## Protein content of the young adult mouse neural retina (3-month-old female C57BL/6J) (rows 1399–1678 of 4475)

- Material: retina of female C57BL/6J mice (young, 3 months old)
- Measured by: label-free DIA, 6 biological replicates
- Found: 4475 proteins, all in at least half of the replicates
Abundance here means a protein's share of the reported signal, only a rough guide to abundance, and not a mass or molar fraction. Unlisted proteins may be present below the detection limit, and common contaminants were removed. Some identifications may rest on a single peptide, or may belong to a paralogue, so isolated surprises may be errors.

| Gene | Share (ppm) |
| --- | --- |
| Tcerg1 | 83 |
| Snrpd1 | 83 |
| Actl6a | 82 |
| Pip4k2c | 82 |
| Pfdn4 | 82 |
| Dynll2 | 82 |
| Uqcc2 | 82 |
| Ciapin1 | 82 |
| Selenot | 81 |
| Dnaja1 | 81 |
| Drap1 | 81 |
| Tars1 | 81 |
| Nt5c | 81 |
| Dctn3 | 81 |
| Tecr | 81 |
| Cdv3 | 81 |
| Eif3k | 81 |
| Pdhx | 81 |
| Cdk5 | 81 |
| Znf512 | 81 |
| Paics | 81 |
| Mtnd5 | 81 |
| Psmd7 | 81 |
| Nudt3 | 81 |
| Plpp3 | 81 |
| Ubtf | 81 |
| Dhdh | 80 |
| G3bp1 | 80 |
| Fxr2 | 80 |
| Cpsf6 | 80 |
| Adprs | 79 |
| Arf6 | 79 |
| Aimp2 | 79 |
| Mtch1 | 79 |
| Eif3a | 79 |
| Ergic1 | 79 |
| Inpp5a | 79 |
| Smndc1 | 79 |
| Nop56 | 79 |
| Usp9x | 79 |
| Safb | 79 |
| Mydgf | 79 |
| Opa1 | 79 |
| Slc27a1 | 79 |
| S100b | 79 |
| Myg1 | 79 |
| Cd200 | 78 |
| Trim2 | 78 |
| Trappc3 | 78 |
| Glrx5 | 78 |
| Lamp1 | 78 |
| Nxnl1 | 78 |
| Pdcd6ip | 78 |
| Hars2 | 78 |
| Mcu | 78 |
| Ccar1 | 78 |
| Myo6 | 77 |
| Ndufs5 | 77 |
| Opa3 | 77 |
| Twf1 | 77 |
| Aqp1 | 77 |
| Tpp1 | 77 |
| Mras | 77 |
| Map2k1 | 77 |
| Gm1553 | 77 |
| Pdcd5 | 77 |
| Ddx39a | 77 |
| Tfrc | 77 |
| Dclk1 | 77 |
| Rpl35a | 76 |
| Sacm1l | 76 |
| Usp39 | 76 |
| Caskin1 | 76 |
| Glrx3 | 76 |
| Chchd6 | 76 |
| Sf3b4 | 76 |
| Sec24c | 76 |
| Ndufb7 | 76 |
| Psme1 | 76 |
| Dctn4 | 76 |
| Sart3 | 76 |
| Stau1 | 76 |
| Snd1 | 76 |
| Rdx | 76 |
| Efhd2 | 75 |
| Nras | 75 |
| Poldip3 | 75 |
| Ncam2 | 75 |
| Cuta | 75 |
| Tln2 | 75 |
| Gstt2 | 75 |
| Akr1b10 | 75 |
| Atp2b3 | 75 |
| Psmd13 | 75 |
| Sugt1 | 75 |
| Cdc5l | 74 |
| Pgrmc2 | 74 |
| Rbm8a | 74 |
| Ddx42 | 74 |
| Hcn1 | 74 |
| Ndufb1 | 74 |
| Oga | 74 |
| Serpina1d | 74 |
| Rap1gap | 74 |
| Psap | 74 |
| Paip1 | 73 |
| Tmem256 | 73 |
| Tial1 | 73 |
| Apoe | 73 |
| Nfu1 | 73 |
| Aimp1 | 73 |
| Armc10 | 73 |
| Txndc12 | 73 |
| Pcmtd2 | 73 |
| Faf2 | 72 |
| Apmap | 72 |
| Gprin1 | 72 |
| Cd81 | 72 |
| Pqbp1 | 72 |
| Srrm1 | 72 |
| Cyrib | 72 |
| Esrrb | 72 |
| Gfus | 72 |
| Cyb5r1 | 72 |
| Sord | 71 |
| Hdac2 | 71 |
| Gad2 | 71 |
| Ptbp1 | 71 |
| Rer1 | 71 |
| Kif21a | 71 |
| Txndc17 | 71 |
| Lsm7 | 71 |
| Tspan7 | 71 |
| Tpm3-rs7 | 71 |
| Mtrex | 71 |
| Rac2 | 71 |
| Rab28 | 71 |
| Rabif | 71 |
| Bag6 | 71 |
| Glyr1 | 71 |
| Htra2 | 71 |
| Cap2 | 71 |
| Gldc | 70 |
| Gucy1a1 | 70 |
| Nup93 | 70 |
| Srp54 | 70 |
| Pfkfb2 | 70 |
| Mtarc2 | 70 |
| Map1a | 70 |
| Sgtb | 70 |
| Marchf5 | 70 |
| Sptbn2 | 70 |
| Hibch | 70 |
| Lmna | 70 |
| Ugp2 | 70 |
| Fxr1 | 70 |
| Nampt | 70 |
| Ckap5 | 69 |
| Cyb5a | 69 |
| Galk2 | 69 |
| Ttc8 | 69 |
| Oard1 | 69 |
| Tmed7 | 69 |
| Aldh1l1 | 69 |
| Pcyox1 | 69 |
| Galm | 69 |
| Mat2b | 68 |
| Tpm3 | 68 |
| Kcnv2 | 68 |
| Gk | 68 |
| Itpk1 | 68 |
| Bcap31 | 68 |
| Atxn10 | 68 |
| Camk2g | 68 |
| Nop58 | 68 |
| Rdh11 | 68 |
| Pam16 | 68 |
| Iars1 | 68 |
| Gng12 | 68 |
| Lonp1 | 68 |
| Adpgk | 68 |
| Vps26a | 68 |
| Nefl | 68 |
| Smc1a | 68 |
| Alg9 | 68 |
| Fn3krp | 68 |
| Tmx3 | 68 |
| Fundc2 | 67 |
| Lamp5 | 67 |
| Mpi | 67 |
| Ppp1r1a | 67 |
| Skic8 | 67 |
| Srrm2 | 67 |
| Ctnnbl1 | 67 |
| Acat2 | 67 |
| Prps2 | 67 |
| Txn2 | 67 |
| Gdap1 | 67 |
| Mthfd1 | 67 |
| Sec31a | 67 |
| Eif3i | 67 |
| Gdpd1 | 67 |
| Upf1 | 67 |
| Acyp2 | 67 |
| Sf3b6 | 67 |
| Tnfaip3 | 66 |
| Selenbp1 | 66 |
| Lrpap1 | 66 |
| mt-Nd2 | 66 |
| Vbp1 | 66 |
| A2m | 66 |
| Chmp6 | 66 |
| Ccdc126 | 65 |
| Ezr | 65 |
| Nudt2 | 65 |
| Ahnak | 65 |
| Vkorc1l1 | 65 |
| Mtdh | 65 |
| Dlg1 | 65 |
| Mtx1 | 65 |
| Mpst | 65 |
| Spcs2 | 65 |
| Glg1 | 65 |
| Ppm1b | 65 |
| Copg1 | 65 |
| Smarce1 | 65 |
| Ogt | 65 |
| Ssr4 | 65 |
| Btf3 | 64 |
| Cutc | 64 |
| Dync1li2 | 64 |
| Atp6v1g2 | 64 |
| Fxyd6 | 64 |
| Tbcb | 64 |
| Tecpr1 | 64 |
| Dnajb11 | 64 |
| Pkp4 | 64 |
| Ebp | 64 |
| Arpc5 | 63 |
| Rab21 | 63 |
| Wdr7 | 63 |
| Ktn1 | 63 |
| Uchl5 | 63 |
| Lman2 | 63 |
| Ncdn | 63 |
| Gng2 | 63 |
| Nudt4 | 63 |
| Hmgcl | 63 |
| Ublcp1 | 63 |
| Etfdh | 63 |
| U2surp | 63 |
| Ppil4 | 63 |
| Hars1 | 63 |
| Mrpl12 | 62 |
| Smc3 | 62 |
| Tagln2 | 62 |
| Tpd52l2 | 62 |
| Clasp2 | 62 |
| Grifin | 62 |
| Pcif1 | 62 |
| 2610021A01Rik | 62 |
| Cdc42bpb | 62 |
| Timm50 | 62 |
| Pdcd6 | 62 |
| Txndc5 | 62 |
| Mybbp1a | 62 |
| Cnih4 | 62 |
| Erp44 | 62 |
| Fn3k | 62 |
| Ate1 | 62 |
| Pex5l | 62 |
| Samd11 | 61 |
| Tmem30a | 61 |
| Fech | 61 |
| Kif2a | 61 |
| Spcs1 | 61 |
| Kif5b | 61 |
| Add2 | 61 |
| FAM120A | 61 |
| Timm13 | 61 |